Mus musculus Receptor tyrosine-protein kinase erbB-4 (Erbb4)

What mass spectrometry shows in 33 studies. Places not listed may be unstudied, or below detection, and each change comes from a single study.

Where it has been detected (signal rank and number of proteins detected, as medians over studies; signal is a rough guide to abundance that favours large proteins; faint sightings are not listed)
cerebrospinal fluid	no. 1100 of 2100 (2 studies, 640 to 1500)
primary neurons	no. 2900 of 9200 (1 study)
brain	no. 3100 of 7600 (6 studies, 2000 to 5300)
cultured hippocampal neurons	no. 2400 of 4400 (1 study)
cerebral cortex	no. 3700 of 8600 (1 study)
hippocampus	no. 3300 of 6700 (6 studies, 2000 to 4500)
spinal cord stem cell cultures	no. 3000 of 4900 (1 study)
cortical neurons	no. 3600 of 6900 (3 studies, 1600 to 4000)
kidney glomerulus	no. 4100 of 8800 (1 study)
corpus callosum	no. 3000 of 4500 (1 study)
prefrontal cortex	no. 3700 of 6300 (2 studies, 3200 to 4100)
striatum	no. 4400 of 8800 (1 study)
hippocampal neurons	no. 4200 of 8000 (1 study)
cortex	no. 4300 of 6700 (1 study)
kidney	no. 5500 of 11000 (1 study)

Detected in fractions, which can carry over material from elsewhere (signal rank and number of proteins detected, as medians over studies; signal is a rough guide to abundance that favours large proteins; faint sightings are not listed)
dermal microvascular endothelial cells, extracellular vesicles	no. 830 of 3300 (1 study)

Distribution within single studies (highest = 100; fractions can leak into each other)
brain 100, kidney 65, liver 24

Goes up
sorted male germ cells from mouse testis; early pachytene vs zygotene spermatocytes: 2.5x (n=3)

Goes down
corpus callosum of mice; lysolecithin lesion at 7 dpi vs no injection: quantified only in 0 dpi control (n=4)
corpus callosum of mice; lysolecithin lesion at 14 dpi vs no injection: quantified only in 0 dpi control (n=5)

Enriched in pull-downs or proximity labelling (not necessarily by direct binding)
streptavidin pull-downs of biotinylated proteins from mouse cortical neurons; PSD95 turboID vs cytosolic turboID: 7x (n=2)
biotinylated proteins captured from hippocampal CA1 pyramidal neurons of mice; PSD95 intrabody-TurboID vs control TurboID, wild-type mice, 1 month: 8.3x (n=4)
biotinylated proteins captured from hippocampal CA1 pyramidal neurons of mice; PSD95 intrabody-TurboID vs control TurboID, AppNL-G-F mice, 1 month: 5.3x (n=4)
biotinylated proteins captured from hippocampal CA1 pyramidal neurons of mice; PSD95 intrabody-TurboID vs control TurboID, wild-type mice, 6 months: 6.5x (n=4)
biotinylated proteins captured from hippocampal CA1 pyramidal neurons of mice; PSD95 intrabody-TurboID vs control TurboID, AppNL-G-F mice, 6 months: 10x (n=4); this study has 3 more such comparisons
streptavidin pull-downs from somatosensory cortex of Sim1-Cre mice (layer 5 PT neurons); PSD-targeted TurboID vs no TurboID: quantified only in Sim1 PSD (n=2)
streptavidin pull-downs from somatosensory cortex of Sim1-Cre mice (layer 5 PT neurons); PSD-targeted TurboID vs cytoplasmic TurboID: 11x (n=3)
streptavidin pull-downs of APEX2-biotinylated proteins from the substantia nigra pars compacta of adult mice with Anxa1-Cre-targeted dopamine neurons; Anxa1-Cre APEX2 pull-down vs Cre-negative control, Lrrk2 G2019S vehicle: quantified only in G2019S vehicle (n=3)
streptavidin pull-downs from ventral midbrain of adult mice with APEX2 expressed in dopaminergic neurons; APEX2 labeling vs APEX2-negative control: quantified only in VM APEX2 (n=4)

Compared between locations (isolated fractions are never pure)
Mus musculus; kidney vs brain: 1.6x lower (n=2)
Mus musculus; liver vs brain: 4.1x lower (n=2)

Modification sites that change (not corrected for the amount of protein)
Y875 phosphorylation (Q61527): cultured hippocampal neurons from mouse embryos (DIV21); high KCl (56 mM, 5 min) vs low KCl (5.6 mM, 5 min): 2.1x lower (n=4)